== Mus musculus Dpep3 Dipeptidase 3 [Q9DA79] ==

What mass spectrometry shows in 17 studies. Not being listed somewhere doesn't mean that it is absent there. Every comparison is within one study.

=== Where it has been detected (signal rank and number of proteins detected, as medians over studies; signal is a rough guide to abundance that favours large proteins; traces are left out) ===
  testis: rank 150 of 4800 (10 studies, middle half 58 to 370)
  sperm: rank 160 of 4200 (3 studies, 120 to 200)
  spermatocytes: rank 420 of 7000 (1 study)
  round spermatids: rank 400 of 6100 (2 studies, 340 to 470)

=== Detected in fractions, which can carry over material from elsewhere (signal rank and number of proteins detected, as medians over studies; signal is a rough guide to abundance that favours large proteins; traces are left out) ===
  leptotene/zygotene spermatocytes, chromatin: rank 140 of 1700 (1 study)
  pachytene/diplotene/diakinesis spermatocytes, chromatin: rank 180 of 2000 (1 study)
  testis, 80S ribosomes: rank 230 of 1400 (1 study)

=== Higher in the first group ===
  zygotene vs leptotene spermatocytes [sorted male germ cells from mouse testis]: 3.3-fold (n=3)

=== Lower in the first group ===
  human aromatase overexpression (AROM+) vs wild type [testis of 11-month-old male mice]: 2.5-fold (n=3)
  Mov10l1 conditional knockout vs littermate control [testes of adult mice]: 2.4-fold (n=5)
  Stra8-Cre Rnu11 (U11 snRNA) knockout vs control [testes of postnatal day 14 mice]: 1.9-fold (n=3)